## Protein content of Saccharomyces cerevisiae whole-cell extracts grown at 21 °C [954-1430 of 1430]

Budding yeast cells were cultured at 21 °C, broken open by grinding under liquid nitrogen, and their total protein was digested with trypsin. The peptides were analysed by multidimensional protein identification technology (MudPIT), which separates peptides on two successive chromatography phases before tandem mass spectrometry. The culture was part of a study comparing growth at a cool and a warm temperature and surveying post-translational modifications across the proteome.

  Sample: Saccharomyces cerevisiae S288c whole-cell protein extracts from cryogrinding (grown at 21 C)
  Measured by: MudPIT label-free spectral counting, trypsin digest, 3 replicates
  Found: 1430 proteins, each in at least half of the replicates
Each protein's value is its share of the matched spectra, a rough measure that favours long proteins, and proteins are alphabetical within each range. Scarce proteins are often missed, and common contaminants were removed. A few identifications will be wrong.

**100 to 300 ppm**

  ALO1
  BDF1
  BRX1
  CCR4
  CDC21
  DCS1
  ECM14
  ECM29
  ENT3
  GIM4
  GSH1
  HRK1
  HYR1
  KTR1
  LSM1
  MNN9
  NRD1
  OSM1
  PMT4
  PPN1
  PRS1
  PRX1
  PUP3
  REX2
  RSC8
  SST2
  STE24
  TED1
  THP2
  YME2
  YSA1

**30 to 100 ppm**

  ABF1
  ACH1
  ACL4
  ADE2
  ADE4
  AIM29
  AIM6
  AIP1
  AKL1
  AMD1
  APL5
  APL6
  ARC19
  ARC35
  ARG1
  ARP4
  ARP7
  ARP8
  ASP1
  ATG42
  ATP15
  ATP17
  ATP19
  AVT1
  BCH1
  BLM10
  BNA5
  BNI1
  BOI2
  BRE5
  BUD27
  BUD4
  BUD6
  BUR2
  CAF16
  CAF20
  CAP2
  CCC1
  CDC1
  CDC11
  CDC28
  CDC31
  CDC73
  CHS5
  CIT2
  CKA1
  CKB1
  CMK2
  CMS1
  CNA1
  COG8
  COX12
  COX13
  COX4
  CRP1
  CSM1
  CUE5
  CYC8
  DBP9
  DDP1
  DIG1
  DIP2
  DOT5
  DPH5
  DPL1
  DTD1
  DUS3
  DUT1
  EFR3
  EHD3
  EMC4
  EMG1
  EMW1
  ENA5/ENA2/ENA1
  ENP2
  EPS1
  ERG12
  ERG24
  ERG26
  ERG27
  ERG3
  ERR3/ERR2
  ERV46
  ESC1
  ESF2
  ESS1
  EXP1
  FAL1
  FCF2
  FDC1
  FET4
  FMP52
  FOL2
  FRA1
  FTR1
  GAA1
  GBP2
  GCD14
  GCD6
  GGA1
  GIM3
  GIP3
  GLC8
  GLO2
  GNP1
  GON7
  GPA1
  GPT2
  GSH2
  GTT1
  GYL1
  HAA1
  HEM3
  HFD1
  HGH1
  HIS1
  HMG1
  HOG1
  HSF1
  HSP78
  IGO1
  IMP4
  IOC2
  ISD11
  ISU1
  IXR1
  KAE1
  KCS1
  KEL1
  KEL3
  KRE6
  KRI1
  KTR3
  KTR4
  LCP5
  LRG1
  LRP1
  LSB3
  LSB5
  LSC2
  LSM12
  LSM6
  LSM7
  LYS1
  MAK5
  MAP2
  MCD4
  MCM6
  MCX1
  MDJ1
  MET22
  MFT1
  MGM101
  MNN11
  MNN5
  MOT1
  MOT2
  MRP1
  MRP13
  MRS6
  MSB1
  MSC3
  MSC6
  MSS116
  MVP1
  NAS2
  NBR9
  NCB2
  NFS1
  NGL2
  NHP10
  NIC96
  NMA111
  NMD5
  NNT1
  NOC3
  NOP4
  NOP9
  NOT5
  NPC2
  aspartic endopeptidase (NP_012822.1)
  hypothetical protein YMR295C (NP_014024.1)
  hypothetical protein YIL002W-A (NP_878098.1)
  NSA1
  NSG1
  NTH1
  NUF2
  NUP116
  NUP192
  NUP57
  OM45
  OSH2
  OSH6
  OSH7
  PAN5
  PAP1
  PBP1
  PBS2
  PCS60
  PDR17
  PEP1
  PET10
  PET123
  PFD1
  PGA2
  PGM2
  PHB2
  PHO3
  PHO5
  PHO8
  PHO84
  PHO90
  PLB1
  PLB2
  PMR1
  PMT3
  PMU1
  PNC1
  PNO1
  POL12
  PRE6
  PRS4/PRS2
  PTC3
  PTC5
  PTI1
  PUB1
  PUF3
  QNS1
  RAI1
  RAS2
  RBG1
  RCK2
  RCN2
  RET2
  RET3
  RFC1
  RFC3
  RGD2
  RIO2
  RIX1
  RIX7
  RLF2
  RMD9
  RNA14
  ROD1
  ROT2
  RPA12
  RPA34
  RPA43
  RPB11
  RPB3
  RPB4
  RPB8
  RPC31
  RPE1
  RPL17A
  RPL21B
  RPL37A
  RPL39
  RPN13
  RPO26
  RPO31
  RPS29A
  RQC2
  RRP14
  RRP15
  RRP8
  RSC2
  RSC58
  RSC6
  RSM24
  RSR1
  RTS1
  RTT103
  SCJ1
  SCP1
  SDC1
  SDH1
  SDH5
  SDO1
  SDS23
  SEC10
  SEC17
  SEC61
  SEC65
  SEM1
  SER2
  SER33
  SET2
  SGM1
  SGV1
  SHO1
  SHR3
  SKI2
  SKN7
  SLF1
  SMC1
  SMC3
  SMI1
  SNC2
  SNF7
  SNL1
  SNX3
  SNX4
  SOF1
  SOL2
  SOL3
  SOP4
  SPB1
  SPB4
  SRM1
  SRP101
  SSH1
  STB3
  STF2
  STO1
  STT4
  STU2
  SUB1
  SWH1
  SWI3
  SWI6
  SXM1
  SYN8
  SYO1
  SYP1
  TAF9
  TAP42
  TAT1
  TCD2
  TDA3
  TFA1
  TFS1
  THO2
  TIF4632
  TIF6
  TMA17
  TMA20
  TMA46
  TOH1
  TOM71
  TOP1
  TRM10
  TRM112
  TRM3
  TRM8
  TRM82
  TSC13
  TSR1
  TUB3
  TY1A-MR1
  TY1B-MR1
  TYW1
  UBA2
  UBP10
  UBX5
  USO1
  UTP13
  UTP21
  UTP22
  UTP5
  UTP8
  VAC14
  VAN1
  VMA6
  VPS13
  VPS53
  VTC1
  VTS1
  XPT1
  YBT1
  YCK2
  YCR051W
  YER134C
  YGK1
  YGL039W
  YIM1
  YJU3
  YLR225C
  YLR257W
  YLR287C
  YME1
  YMR027W
  YNR021W
  YOL057W
  YOR1
  YOR131C
  YPK1
  YPR127W
  YPR172W
  YPT31
  YPT52
  YPT7
  YRB2
  YVH1
  ZNG1

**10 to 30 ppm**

  ARC40
  ARO9
  BDP1
  BOL1
  BRF1
  BRO1
  DOP1
  ELP3
  EMC2
  ENT1
  FAP7
  GAL1
  GLC3
  HEH2
  HSH49
  INH1
  KRE5
  MED8
  MIT1
  MNN1
  MTF2
  NNR1
  NUP42
  NUS1
  PAM17
  PDR15
  PHO87
  PIK1
  PRE2
  PRP8
  PTA1
  PYK2
  RLP24
  RPL24B
  RPN3
  SAP155
  SFB2
  SLH1
  SOL1
  SRP102
  SSA3
  SWP1
  SYH1
  TAF6
  TFC4
  TOS1
  UBC9
  YCK3
  YML131W
  YPD1